LOC100792325 (phenylalanine--tRNA ligase) in Glycine max

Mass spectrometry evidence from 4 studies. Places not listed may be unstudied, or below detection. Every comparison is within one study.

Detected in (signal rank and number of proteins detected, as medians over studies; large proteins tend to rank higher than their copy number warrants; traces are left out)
* leaf	rank 770 of 7200 (1 study)
* alternative protein food	rank 1200 of 4300 (1 study)
* seed	rank 1400 of 3500 (1 study)
* root	rank 2200 of 5500 (1 study)